mage-1 – Melanoma-Associated-antiGEn homolog in Caenorhabditis elegans

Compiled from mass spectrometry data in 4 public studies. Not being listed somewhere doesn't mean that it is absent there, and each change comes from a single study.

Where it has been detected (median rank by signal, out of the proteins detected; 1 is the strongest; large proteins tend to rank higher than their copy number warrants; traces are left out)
* young adult — rank 3100 of 5400 (1 study)
* whole animal — rank 3100 of 5500 (2 studies, 3000 to 3200)

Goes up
* whole adult C. elegans worms; day 15 vs day 1 of adulthood, wild type: 3.2× (n=4)